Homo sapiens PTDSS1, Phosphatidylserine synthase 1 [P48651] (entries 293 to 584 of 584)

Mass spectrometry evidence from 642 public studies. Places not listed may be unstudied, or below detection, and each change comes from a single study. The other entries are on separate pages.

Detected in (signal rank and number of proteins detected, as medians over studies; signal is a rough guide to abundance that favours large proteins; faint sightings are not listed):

valve interstitial cells | #3800 of 7600 (1 study)
neutrophils | #3100 of 5000 (1 study)
Merkel cell carcinoma xenograft tumor (Homo sapiens with Mus musculus) | #4500 of 11000 (1 study)
ovarian carcinoma | #2900 of 4400 (1 study)
Mast97 cells | #4100 of 8700 (1 study)
iPSC-derived cortical neurons | #3200 of 5500 (2 studies, 2600 to 3800)
skin | #2900 of 4400 (2 studies, 2300 to 3400)
left ventricle | #3600 of 6700 (2 studies, 2600 to 4500)
Capan-2 cells | #3100 of 4900 (1 study)
SD-1 cells | #3300 of 5700 (1 study)
MEL202 R625G-DEG cells | #3900 of 7900 (1 study)
organotypic epidermis | #3600 of 6700 (1 study)
ARPE-19 cells | #4000 of 8300 (1 study)
brain | #3300 of 5500 (2 studies, 2200 to 4300)
embryoid bodies | #3700 of 7200 (1 study)
SH-SY5Y cells | #4100 of 8700 (7 studies, 1200 to 5900)
breast | #3800 of 7300 (1 study)
limbal epithelial stem cells | #2800 of 4100 (1 study)
EGI-1 cells | #3400 of 5800 (1 study)
SET-2 cells | #3400 of 5900 (1 study)
AGS cells | #3600 of 6500 (2 studies, 3500 to 3600)
intermediate monocytes | #2800 of 4100 (1 study)
adrenal gland | #3700 of 6900 (2 studies, 3200 to 4200)
LS180 cells | #4600 of 11000 (1 study)
enteroids | #3500 of 6300 (1 study)
iPSC-derived neuronal cells | #3900 of 7600 (1 study)
hippocampus | #3200 of 5300 (1 study)
A549 cells (Homo sapiens with Simian adenovirus Y25 with Severe acute respiratory syndrome coronavirus 2) | #3600 of 6400 (1 study)
intracellular in epithelial cells (Pseudomonas aeruginosa with Homo sapiens) | #2900 of 4200 (1 study)
A-498 cells | #3800 of 7400 (1 study)
jejunal mucosa | #3600 of 6400 (1 study)
LS1034 cells | #4000 of 7900 (1 study)
mobilized peripheral blood CD34+ cells | #4100 of 8300 (1 study)
nasal epithelium ALI culture (Homo sapiens with Severe acute respiratory syndrome coronavirus 2) | #3000 of 4300 (1 study)
A549 cells | #3600 of 6500 (17 studies, middle half 2200 to 4900)
coronary artery endothelial cells | #3100 of 4800 (1 study)
HEK293 Flp-In cells | #4200 of 8400 (1 study)
Panc 10.05 cells | #3300 of 5500 (1 study)
HCT116 cells | #3900 of 7300 (12 studies, middle half 2800 to 4200)
T-ALL cells | #3900 of 7500 (1 study)
memory T cells | #3400 of 5500 (1 study)
NCI-H2030 cells | #3700 of 6500 (2 studies, 2800 to 4500)
pluripotent stem cells | #3400 of 5600 (1 study)
gastric cancer cell lines | #4000 of 7500 (1 study)
NCI-H1975 cells | #4100 of 7900 (1 study)
Panc-1 cells | #3900 of 7200 (4 studies, 3100 to 4900)
retinal pigment epithelium | #3900 of 7100 (1 study)
OVCAR-8 cells | #3800 of 6600 (1 study)
NCI-H292 cells | #3600 of 6000 (1 study)
SK-MEL-147 cells | #4200 of 8000 (1 study)
brain organoids (Homo sapiens with Oropouche virus) | #3400 of 5200 (1 study)
iPSC-derived retinal pigment epithelium | #4100 of 7600 (1 study)
iPSC-derived neural cells | #4300 of 8300 (1 study)
thoracic aorta | #3900 of 6800 (1 study)
iPSC-derived cardiomyocytes | #3800 of 6500 (3 studies, 3600 to 4700)
U251 cells | #3500 of 5400 (3 studies, 2100 to 5100)
renal proximal tubular epithelial cells | #3800 of 6400 (1 study)
MOLT-4 cells | #3700 of 6100 (1 study)
naive T cells | #3500 of 5400 (1 study)
BLM cells | #4200 of 7700 (1 study)
SNU-C5 cells (Homo sapiens with Escherichia coli) | #4600 of 9100 (1 study)
PNT1A cells | #3500 of 5300 (1 study)
induced neurons | #4200 of 7600 (3 studies, 2200 to 5700)
LM2 cells | #4200 of 7400 (1 study)
colon mucosa | #3400 of 4900 (1 study)
SNU-C5 cells | #4300 of 8000 (1 study)
breast tumor | #3700 of 5700 (2 studies, 2700 to 4700)
perirhinal cortex | #3400 of 4900 (1 study)
HCT-15 cells | #3600 of 5400 (1 study)
LX-2 cells | #4200 of 7300 (2 studies, 3800 to 4600)
LPS141 cells | #4000 of 6600 (1 study)
IGROV1 cells | #3600 of 5200 (1 study)
BJ-5ta cells | #4000 of 6400 (1 study)
SUM159PT cells | #3700 of 5600 (5 studies, 2600 to 4000)
NCI-H1568 cells | #4200 of 7200 (1 study)
DKFZ-BT66 cells | #3800 of 5700 (1 study)
iPSC-derived midbrain dopaminergic neurons | #4100 of 6800 (2 studies)
GSC456 glioblastoma stem cells | #4200 of 7000 (1 study)
iPSC-derived microglia | #4100 of 6500 (1 study)
bronchial epithelial cells | #3700 of 5500 (1 study)
colon organoids | #4400 of 7500 (1 study)
lung | #5100 of 9800 (2 studies, 5000 to 5200)
WM239A cells | #4300 of 7200 (1 study)
ovarian clear cell carcinoma cells | #4000 of 6100 (1 study)
pericytes (Homo sapiens with Human immunodeficiency virus 1 with Severe acute respiratory syndrome coronavirus 2) | #4200 of 6500 (1 study)
peripheral blood mononuclear cells | #4000 of 5900 (3 studies, 1700 to 4500)
head and neck squamous cell carcinoma tumor | #5000 of 9200 (1 study)
cortical organoids | #4100 of 6100 (1 study)
H460 cells | #4300 of 6500 (1 study)
induced hepatocytes | #4000 of 5900 (1 study)
OECM-1 cells | #4300 of 6700 (1 study)
pancreatic tumor | #4800 of 8200 (2 studies, 4200 to 5400)
esophagus | #4100 of 5900 (2 studies, 4000 to 4200)
cervical squamous cell carcinoma cells | #4300 of 6300 (1 study)
trophectoderm-like cells | #5000 of 8600 (1 study)
iPSC-derived cardiac cells | #4400 of 6800 (1 study)
cultured adipocytes | #4200 of 6000 (1 study)
mesangial cells | #4400 of 6800 (1 study)
pericytes (Homo sapiens with Severe acute respiratory syndrome coronavirus 2) | #4400 of 6500 (1 study)
MCF7 and T47D cells | #4700 of 7400 (1 study)
placenta barrier model | #4600 of 7000 (1 study)
SK-MEL-2 cells | #4400 of 6600 (1 study)
renal proximal tubular epithelial cells (Homo sapiens with BK polyomavirus) | #4400 of 6400 (1 study)
cancer cell lines | #4700 of 7300 (1 study)
KM12SM cells | #4500 of 6700 (1 study)
white matter | #4600 of 6900 (1 study)
colorectal tumor | #5600 of 10000 (1 study)
MAST109 cells | #5200 of 8700 (1 study)
skin organoid epidermis | #4700 of 7100 (1 study)
MD55A3 cells | #5000 of 7700 (1 study)
lymphoma cell lines | #5500 of 9100 (1 study)
COR-L24 cells | #5300 of 8500 (1 study)
prefrontal cortex | #5300 of 8500 (1 study)
hESC-derived organoids | #4900 of 7200 (1 study)
prostate cancer organoids | #4900 of 7100 (1 study)
1321N1 cells | #6100 of 11000 (1 study)
medulloblastoma | #5300 of 8200 (1 study)
lentoid bodies | #5500 of 8700 (1 study)
medulloblastoma tumor | #5400 of 8300 (1 study)
JJN-3 cells | #5800 of 8400 (1 study)

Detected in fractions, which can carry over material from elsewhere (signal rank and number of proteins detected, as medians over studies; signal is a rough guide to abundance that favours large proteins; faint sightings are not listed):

adipocytes, mitochondria | #310 of 2000 (1 study)
lung adenocarcinoma cell lines, membranes | #350 of 2200 (1 study)
THP-1 macrophages, lipid droplets | #370 of 1600 (1 study)
Jurkat cells, SMA-resistant membranes | #400 of 1500 (1 study)
HEK293T cells, SEC61b-positive ER membrane vesicles | #450 of 1700 (1 study)
PNT2 cells, membranes | #630 of 3000 (1 study)
metastatic melanoma tissue, extracellular vesicles | #900 of 6000 (1 study)
ARH-77 cells, cell surface | #600 of 2500 (1 study)
IMR-5 cells, plasma membrane | #810 of 4500 (1 study)
NGP cells, plasma membrane | #900 of 5500 (1 study)
RPMI 8226 cells, cell surface | #740 of 3400 (1 study)
U2OS cells, chromatin | #720 of 3100 (1 study)
SK-N-BE(2)-C cells, plasma membrane | #910 of 4900 (1 study)
glioblastoma cells, mitochondria-associated membranes | #1300 of 7500 (1 study)
L363 cells, cell surface | #800 of 3000 (1 study)
HEK293T cells, mitochondria | #800 of 2900 (1 study)
IMR-90 cells, insoluble fraction | #1400 of 7300 (1 study)
iPSC-derived cardiac fibroblast matrix, decellularized extracellular matrix | #1500 of 5700 (1 study)
rhabdomyosarcoma cells, membranes | #1300 of 4500 (1 study)

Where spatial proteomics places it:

endoplasmic reticulum | MRC-5 cells, HFFF2 cells, U2OS cells, HEK293 cells, THP-1 cells, iNeurons, A549 cells

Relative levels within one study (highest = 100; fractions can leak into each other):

thyroid cancer cells 100, central nervous system cancer cell lines 73, upper aerodigestive tract cancer cell lines 62, pleura cancer cell lines 58, down to haematopoietic and lymphoid cancer cell lines 33
HBMEC/ciB cells crude membranes 100, hCMEC/D3 cells crude membranes 77, HBMEC/ciB cells plasma membrane 65, hCMEC/D3 cells plasma membrane 49
HCC1569 cells 100, BT-549 cells 85, HCC1954 cells 79, HCC1937 cells 76, down to SK-BR-3 cells 28
HCC38 cells 100, MDA-MB-157 cells 81, SUM149PT cells 61, BT-20 cells 60, down to HCC1143 cells 44
hepatocytes 100, Kupffer cells 53, hepatic stellate cells 39, liver sinusoidal endothelial cells 37
HT-29 cells 100, RKO cells 54, induced pluripotent stem cells 43
RS4;11 cells cell surface 100, EBV B lymphoblastoid cells cell surface 92, TOM-1 cells cell surface 85, BV-173 cells cell surface 58, down to SEM cells cell surface 30
KG-1 cells 100, HL-60 cells 93, ME-1 cells 91, KG-1a cells 78, down to SET-2 cells 24
SH-4 cells 100, RPMI-7951 cells 77, SK-MEL-3 cells 65, SK-MEL-1 cells 51, down to G-361 cells 33
HPB-ALL cells 100, ALL-SIL cells 82, COG-LL-394h cells 72, Kasumi-10 cells 67, down to COG-LL-317 cells 35
SU.86.86 cells 100, TT cells 89, KYSE-270 cells 64, COR-L24 cells 26
PNT2 cells membranes 100, Caco-2 cells membranes 55, SK-BR-3 cells membranes 21
MCF7 cells 100, A431 cells 64, LPS141 cells 57, Jurkat cells 52, down to NCI-H2030 cells 26
AsPC-1 cells 100, Panc 10.05 cells 54, HPAC cells 21, PANC-1 cells 11, down to SW1990 cells 5
RKO cells 100, Jurkat cells 39, A549 cells 33, K562 cells 30, down to U2OS cells 11
KURAMOCHI cells 100, JHOC-5 cells 97, NIH:OVCAR-3 cells 91, CaOV3 cells 78, down to IGROV1 cells 34
NOMO-1 cells 100, K562 cells 56, MOLM-16 cells 42
fractions of HEK293T cells: REEP5-positive ER membrane vesicles 100, microsomes 20, whole 8
fractions of HEK293T cells: SEC61b-positive ER membrane vesicles 100, microsomes 17, whole 7
fractions of MDA-MB-231 cells: motile vesicles 100, large extracellular vesicles 59, blebbisomes 43, small extracellular vesicles 1

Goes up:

development group (neonates and infants) vs children and adults [brain microvessels isolated from post-mortem human cortex]: 2.1-fold (n=10)
colorectal cancer tumor vs adjacent normal tissue [colon tissue from colorectal cancer patients]: 1.7-fold (n=45)
STIL vs FOXJ1-negative epithelium [laser-microdissected epithelial cells from human fallopian tube lesions and high-grade serous carcinoma]: 1.6-fold (n=8)
invasive carcinoma vs FOXJ1-negative epithelium [laser-microdissected epithelial cells from human fallopian tube lesions and high-grade serous carcinoma]: 2.4-fold (n=6)
YRDC knockdown vs control knockdown, both in high threonine medium [human GSC456 glioblastoma stem cells]: 1.4-fold (n=4)
hypoxia (1% O2, 1 week) vs normoxia (21% O2) [human HEK293 wild-type cells]: 1.7-fold (n=3)
MARCHF6 knockout vs non-targeting control [human HEK293T cells]: 1.3-fold (n=3)
MERS-CoV infection (24 h) vs mock [human Huh7 hepatoma cells]: 1.5-fold (n=3)
Inflachromene (5 days) vs untreated [proliferative early-passage human IMR90 lung fibroblasts]: 1.7-fold (n=3)
day 1 vs day 0 of neuronal differentiation [H9 human embryonic stem cells differentiating into induced neurons by NGN2 induction]: 1.4-fold (n=2)
day 40 neurons vs undifferentiated iPSCs [human iPSC-derived NGN2-induced glial-free excitatory neurons (igNeurons) differentiated from iPSCs]: 2.2-fold (n=3)
day 14 of neuronal induction vs undifferentiated iPSCs [human iPSC-derived cells carrying doxycycline-inducible NGN2, cultured feeder-free]: 1.9-fold (n=3)
HSV-1 (MOI 1, 5 days) vs mock infection [human iPSC-derived (KOLF2.1J) neurons differentiated for 21 days]: 1.6-fold (n=3)
day 4 of differentiation vs day 0 iPSCs [human Ff-I01 iPSCs differentiated into hepatocyte-like cells in 2D culture]: 2.2-fold (n=2)
day 7 of differentiation vs day 0 iPSCs [human Ff-I01 iPSCs differentiated into hepatocyte-like cells in 2D culture]: 3.2-fold (n=3)
day 9 of differentiation vs day 0 iPSCs [human Ff-I01 iPSCs differentiated into hepatocyte-like cells in 2D culture]: 3.1-fold (n=3)
day 11 of differentiation vs day 0 iPSCs [human Ff-I01 iPSCs differentiated into hepatocyte-like cells in 2D culture]: 3.5-fold (n=3); this study has 3 more such comparisons
differentiation day 3 (72 h) vs proliferating myoblasts (day -1) [immortalized human KM155C25 skeletal muscle satellite cells]: 1.3-fold (n=3)
differentiation day 4 (96 h) vs proliferating myoblasts (day -1) [immortalized human KM155C25 skeletal muscle satellite cells]: 1.3-fold (n=3)
CL1-5 cell line vs CL1-0 cell line [membrane proteins from human lung adenocarcinoma cell lines]: 1.5-fold (n=3)
squamous cell carcinoma vs adenocarcinoma [early-stage non-small cell lung cancer tumours]: 1.3-fold (n=32)
squamous cell carcinoma vs adenocarcinoma [primary non-small cell lung tumours from patients]: 2.1-fold (n=24)
tamoxifen-resistant (TAMR) cells with 4-hydroxytamoxifen vs parental cells in normal medium [human MCF7 breast cancer cells]: 1.6-fold (n=3)
radioresistant OE33R vs parental radiosensitive OE33P [human OE33 oesophageal adenocarcinoma cells]: 1.6-fold (n=4)
day 59 duct-like organoids vs day 13 pancreatic progenitors [pancreatic cells differentiated in vitro from human embryonic stem cell line HUES8]: 1.3-fold (n=3)
500 nM brequinar (7 days) vs DMSO [human PaTu-8902 pancreatic cancer cells]: 1.3-fold (n=3)
5 uM brequinar (7 days) vs DMSO [human PaTu-8902 pancreatic cancer cells]: 1.5-fold (n=3)
5 uM brequinar (24 h) vs DMSO [human PaTu-8988T pancreatic cancer cells]: 1.4-fold (n=3)
PC3 prostate cancer cells vs benign RWPE-1 cells, both in MEM [human PC3 prostate cancer cells vs human RWPE-1 benign prostate epithelial cells]: 1.5-fold (n=3)
48 h after enzymatic dissociation vs undissociated monolayer [human induced pluripotent stem cell-derived retinal pigment epithelium monolayers]: 1.3-fold (n=3)
differentiation for 10 days vs undifferentiated, wild type [human SH-SY5Y neuroblastoma cells]: 1.7-fold (n=3)
PMA-differentiated M0 macrophages vs undifferentiated THP-1 monocytes [PMA-differentiated human THP-1 macrophages vs human THP-1 cells]: 1.6-fold (n=3)

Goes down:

SARS-CoV-2 infection vs mock [primary human brain astrocytes cultured from healthy cortical tissue]: 1.6-fold (n=3)
HIV-1 and SARS-CoV-2 co-infection vs mock [primary human brain astrocytes cultured from healthy cortical tissue]: 1.6-fold (n=3)
EBV infection (4 days) vs uninfected [primary B cells isolated from human peripheral blood and cultured]: 4-fold (n=3)
EBV infection (7 days) vs uninfected [primary B cells isolated from human peripheral blood and cultured]: 3.5-fold (n=3)
EBV infection (14 days) vs uninfected [primary B cells isolated from human peripheral blood and cultured]: 3-fold (n=3)
EBV infection (28 days) vs uninfected [primary B cells isolated from human peripheral blood and cultured]: 2.4-fold (n=3)
ML-792 (SUMOi) vs DMSO, 24 h after induction [chromatin fraction of human BLaER1 cells]: 2.1-fold (n=3)
prototypic OROV BeAn infection vs mock [brain organoids derived from human induced pluripotent stem cells]: 1.5-fold (n=3)
SARS-CoV-2 infection vs mock, both vehicle-treated [primary normal human bronchial epithelial cells (NHBE) grown in culture]: 1.5-fold (n=6)
SARS-CoV-2 infection (24 h) vs mock [human Calu-3 cells]: 1.4-fold (n=3)
TWS119 (7 µmol/L) vs DMSO [chronically stimulated human primary CD8+ T cells expanded in culture]: 2.3-fold (n=3)
differentiated cells vs stem cells [differentiated epithelial cells of human colon organoids grown in vitro vs stem cells of human colon organoids grown in vitro]: 1.8-fold (n=3)
FBL knockdown vs scrambled control, 48 h [cultured human cells]: 1.3-fold (n=3)
FBL knockdown vs scrambled control, 96 h [cultured human cells]: 1.5-fold (n=3)
14 days of differentiation (PBS) vs undifferentiated [human neural stem cells differentiated in culture for 14 days vs human neural stem cells in culture]: 1.7-fold (n=3)
polychromatophilic stage vs late basophilic stage [FACS-sorted erythroid cells from in vitro differentiation of human CD34+ hematopoietic stem and progenitor cells]: 2.4-fold (n=4)
BI03058451 (1 µM, 24 h) vs DMSO [human HEK293 cells]: 1.5-fold (n=3)
cycloheximide (100 µg/ml, 24 h) vs DMSO [human HEK293 cells]: 1.5-fold (n=3)
CC-885 (1 µM, 24 h) vs DMSO [human HEK293 cells]: 1.4-fold (n=3)
day 8 vs day 0 of neuronal differentiation [H9 human embryonic stem cells differentiating into induced neurons by NGN2 induction]: 1.8-fold (n=2)
day 10 vs day 0 of neuronal differentiation [H9 human embryonic stem cells differentiating into induced neurons by NGN2 induction]: 1.8-fold (n=2)
day 12 vs day 0 of neuronal differentiation [H9 human embryonic stem cells differentiating into induced neurons by NGN2 induction]: 1.7-fold (n=2)
FAM134C-GFP rescue vs double knockout without rescue [human H9 embryonic stem cell-derived induced neurons at day 12 of differentiation]: 1.5-fold (n=3)
apical-out suspension culture vs Matrigel culture, both in differentiation medium for 6 days [human jejunal enteroids derived from adult stem cells]: 3-fold (n=4)
chronic BRAF-inhibitor resistant vs parental, both DMSO-treated [human K029A melanoma cells]: 1.4-fold (n=3)
PMA vs untreated, in SNORD98-inactivated cells [human K562 cells with SNORD98 gene inactivated]: 1.5-fold (n=4)
aortic valve stenosis vs mitral valve regurgitation [left ventricular myocardial tissue of human adults]: 2-fold (n=17)
day 15 of differentiation vs day 0, wild type [human LUHMES cells differentiated towards neurons in culture]: 2.1-fold (n=3)
fixed for 24 h (0.3) vs fresh [single human MDA cells]: 1.5-fold (n=19)
10 µM TBBPA vs DMSO (8 days) [in vitro differentiated human SGBS adipocytes]: 2.7-fold (n=4)
MZ1-resistant vs parental [human SUM159 breast cancer cells]: 1.7-fold (n=4)
reconditioning with whole blood vs decellularized [tissue-engineered human veins]: 1.3-fold (n=15)

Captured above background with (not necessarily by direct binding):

FLAG-PLIN5 pull-down vs FLAG-β-Gal pull-down [anti-FLAG pull-downs from human AC16 cardiomyocytes]: quantified only in PLIN5 wt IP (n=3)
FLAG-PLIN5(Δ461-463) pull-down vs FLAG-β-Gal pull-down [anti-FLAG pull-downs from human AC16 cardiomyocytes]: quantified only in PLIN5 Δ461-463 IP (n=3)
PHB2-BirA*-Flag pull-down vs BirA*-Flag alone [streptavidin pull-downs from human cultured cells expressing BirA*-Flag fusions]: 3.6-fold (n=3)
RPAP3 BioID vs EGFP BioID, with FBS [streptavidin pull-downs of BioID-labelled proteins from human Flp-In T-REx 293 cells]: 3.3-fold (n=3)
ADAR1 p110 wild-type bait vs GFP control bait, no interferon [tagged-bait pull-downs from human Flp-In T-REx 293 cells]: 18-fold (n=3)
ADAR1 p150 wild-type bait vs GFP control bait, no interferon [tagged-bait pull-downs from human Flp-In T-REx 293 cells]: 8.8-fold (n=2)
wild-type envelope pull-down vs control pull-down [anti-FLAG pull-downs from human HaCaT keratinocytes expressing FLAG-tagged dengue virus envelope protein]: 3.7-fold (n=3)
SH-SZT2 pull-down (starved) vs SH-GFP pull-down [anti-Strep pull-downs from human HEK293 Flp-In T-REx cells inducibly expressing SH-tagged bait]: 12-fold (n=6)
wild-type GATAD1 pull-down vs non-induced control [anti-FLAG pull-downs from human Flp-In T-REx HEK-293 cells expressing BirA-FLAG-GATAD1]: 2.3-fold (n=3)
COA1-FLAG pull-down vs parental cells without FLAG, Triton X-100 solubilisation [anti-FLAG pull-downs from human HEK293T cells]: 2.9-fold (n=3)
FAM134C homodimer pull-down vs Venus fragments alone [anti-GFP pull-downs from human HEK293T cells transiently expressing split-Venus fragments]: quantified only in FAM134C homodimer (n=3)
FAM134B BiCAP pull-down vs control vector pull-down, both with Torin 1 [anti-GFP BiCAP pull-downs from human HEK293T cells co-expressing V1 and V2 constructs]: 7.2-fold (n=3)
FLAG-SpCas9 wild type pull-down vs FLAG empty vector [anti-FLAG pull-downs from human HEK293T cells]: quantified only in Cas9 WT (n=3)
ER-tag anti-HA IP vs control-tag IP [human HEK293T cells expressing EMC3-mScarlet epitope-tag constructs]: quantified only in ER IP (n=3)
FLAG-BAD pull-down vs empty vector pull-down [anti-FLAG pull-downs from human HKE3 colon cancer cells]: 3-fold (n=6)
GFP-TSPN6 pull-down vs GFP alone [anti-GFP pull-downs from human MCF-7 cells overexpressing GFP-tagged proteins vs anti-GFP pull-downs from human MCF-7 cells overexpressing GFP]: quantified only in GFP-TSPN6 (n=4)
GFP-PRICKLE1 pull-down vs GFP alone [anti-GFP pull-downs from human MDA-MB-231 breast cancer cells stably expressing GFP or GFP-PRICKLE1]: quantified only in GFP-PRICKLE1 (n=2)
HA-FLAG-CCNF pull-down vs HA-FLAG-TBC1D7 pull-down [anti-HA pull-downs from human SH-SY5Y cells stably expressing HA-FLAG-tagged proteins]: 11-fold (n=3)
probe 2 vs Navtemadlin alone without probe [streptavidin-enriched proteins from human SJSA-1 cells photo-crosslinked with clickable probes]: quantified only in Probe 2 (n=4)
SLAP-Flag pull-down vs control pull-down [anti-Flag pull-downs from human SW620 colorectal cancer cells]: 5.2-fold (n=3)
poly(I:C) vs poly(C) [nucleic acid affinity pull-downs from lysates of human THP-1 cells]: 2.6-fold (n=4)
hnRNPM-GFP pull-down vs GFP alone [anti-GFP pull-downs from human THP-1 monocytic cells]: quantified only in hnRNPM-GFP (n=4)
NS2A BioID vs negative control [BioID proximity-labelled proteins from human T-REx HEK293 cells]: 7-fold (n=3)
NS2B BioID vs negative control [BioID proximity-labelled proteins from human T-REx HEK293 cells]: 5.5-fold (n=4)
NS4A BioID vs negative control [BioID proximity-labelled proteins from human T-REx HEK293 cells]: 8.1-fold (n=4)
NS4B BioID vs negative control [BioID proximity-labelled proteins from human T-REx HEK293 cells]: 6-fold (n=4)
G3BP1-APEX vs NES-APEX pull-down, both with QUMA-1 and arsenate stress [streptavidin pull-downs of APEX-biotinylated proteins from tetracycline-induced human U2OS cells under sodium arsenate stress]: 4.7-fold (n=4)
MX2-TurboID fusion vs TurboID released from MX2 (T2A control), no interferon [streptavidin pull-downs of biotinylated proteins from human U87-MG cells expressing doxycycline-induced MX2 constructs with TurboID]: 2.6-fold (n=4)
MX2-TurboID fusion vs TurboID released from MX2 (T2A control), both infected with HSV-1 [streptavidin pull-downs of biotinylated proteins from human U87-MG cells expressing doxycycline-induced MX2 constructs with TurboID]: 2.5-fold (n=4)

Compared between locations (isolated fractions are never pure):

milk fat globule membrane fraction vs intact milk fat globules [washed milk fat globules from human breast milk]: 5-fold higher (n=12)
membrane/organelle fraction vs cytosol, resting cells [Homo sapiens CD4+ T cells]: 4-fold higher (n=3)
isolated cerebral vessels vs bulk cortical tissue [cortical brain tissue of healthy adult humans]: 6.7-fold higher (n=4)
nuclear vs cytoplasmic fraction, mock-infected [Homo sapiens foreskin fibroblasts]: 1.9-fold higher (n=3)
tumor cell regions vs cancer-associated fibroblast regions [Homo sapiens]: 3.5-fold higher (n=3)
plasma membrane vs crude membrane in hCMEC/D3 cells [Homo sapiens hCMEC/D3 cells]: 1.6-fold lower (n=3)
immortalized HCMEC/D3 cells vs primary HBMVEC [Homo sapiens]: 1.6-fold lower (n=3)
microsomes vs cell lysate [human HEK293T cells expressing cleavable epitope-tagged SEC61b]: 2.4-fold higher (n=3)
hepatic stellate cells vs hepatocytes [Homo sapiens]: 2.4-fold lower (n=3)
HT-29 cells vs iPSCs [Homo sapiens]: 2.3-fold higher (n=3)
neurites vs somata, wild-type ZNF804A [Homo sapiens iPSC-derived cortical neurons]: 2.3-fold lower (n=5)
liver sinusoidal endothelial cells vs hepatocytes [Homo sapiens]: 2.8-fold lower (n=3)
MoVes vs small EVs [extracellular vesicles from human MDA-MB-231 breast cancer cells]: 81-fold higher (n=3)

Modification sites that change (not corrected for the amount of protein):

S11 phosphorylation (P48651): 10% serum (10 min) vs untreated [human cardiac myocytes (HCM) in culture]: 9-fold higher (n=4)
S11 phosphorylation (P48651): USP7 inhibitor (2 h) vs untreated [human retinal pigment epithelial cells]: 3.7-fold higher (n=3)
S11 phosphorylation (P48651): USP7 inhibitor (4 h) vs untreated [human retinal pigment epithelial cells]: 4-fold higher (n=2)
S11 phosphorylation (P48651): okadaic acid vs untreated [human retinal pigment epithelial cells]: 3.1-fold higher (n=3)
S11 phosphorylation (P48651): LB-100 (4 µM, 12 h) vs untreated [human SW-480 colorectal adenocarcinoma cells]: 3.1-fold higher (n=4)
S417 phosphorylation (P48651): MRTX1257 (24 h) vs DMSO [human NCI-H358 lung cancer cells]: 1.4-fold lower (n=4)
S417 phosphorylation (P48651): DYRK1A(WT)-SFB overexpression vs parental [human RPE-1 retinal pigment epithelial cells]: 1.7-fold higher (n=4)
S417 phosphorylation (P48651): kinase-dead DYRK1A(K188R)-SFB vs wild-type DYRK1A-SFB overexpression [human RPE-1 retinal pigment epithelial cells]: 1.6-fold lower (n=4)
S417 phosphorylation (P48651): 2 µM rosiglitazone vs solvent control [differentiated human SGBS adipocytes at day 12]: 12-fold lower (n=4)
S417 phosphorylation (P48651): differentiated adipocytes (solvent) vs preadipocytes [differentiated human SGBS adipocytes at day 12 vs human SGBS preadipocytes]: 7.3-fold higher (n=4)
S439 phosphorylation (P48651): copanlisib (24 h) vs vehicle control (24 h) [human pancreatic ductal adenocarcinoma cells]: 1.7-fold lower (n=3)
S439 phosphorylation (P48651): copanlisib plus subasumstat (24 h) vs vehicle control (24 h) [human pancreatic ductal adenocarcinoma cells]: 1.8-fold lower (n=3)
S439 phosphorylation (P48651): 10 µM ALGERNON (72 h) vs untreated [human U251 glioblastoma cells]: 1.8-fold higher (n=4)
S442 phosphorylation (P48651): activation for 6 h vs unstimulated [human Jurkat T cells]: 2.3-fold lower (n=3)
S442 phosphorylation (P48651): cisplatin for 24 h vs untreated, V5 control cells [human OVCAR5 ovarian cancer cells]: 2.2-fold lower (n=4)
S442 phosphorylation (P48651): cisplatin for 24 h vs untreated, V5-CT45 cells [human OVCAR5 ovarian cancer cells]: 3.5-fold lower (n=4)
S442 phosphorylation (P48651): USP7 inhibitor (2 h) vs untreated [human retinal pigment epithelial cells]: 1.5-fold lower (n=3)
S442 phosphorylation (P48651): USP7 inhibitor (4 h) vs untreated [human retinal pigment epithelial cells]: 1.5-fold lower (n=2)
S442 phosphorylation (P48651): okadaic acid vs untreated [human retinal pigment epithelial cells]: 1.5-fold lower (n=3)
S442 phosphorylation (P48651): DYRK1B-SFB overexpression (doxycycline, 36 h) vs DYRK1B control line [human RPE1 epithelial cells]: 1.7-fold lower (n=2)
S442 phosphorylation (P48651): 8 days vs 0 min of differentiation [human pluripotent stem cells differentiating into cerebral organoids]: 1.5-fold lower (n=4)
S442 phosphorylation (P48651): MRTX1257 (72 h) vs DMSO [human SW837 colorectal cancer cells]: 1.6-fold lower (n=4)
S454 phosphorylation (P48651): USP7 inhibitor (2 h) vs untreated [human retinal pigment epithelial cells]: 3-fold lower (n=3)
S454 phosphorylation (P48651): USP7 inhibitor (4 h) vs untreated [human retinal pigment epithelial cells]: 2.4-fold lower (n=2)
S454 phosphorylation (P48651): okadaic acid vs untreated [human retinal pigment epithelial cells]: 1.7-fold lower (n=3)
S454 phosphorylation (P48651): 8 days vs 0 min of differentiation [human pluripotent stem cells differentiating into cerebral organoids]: 1.8-fold lower (n=4)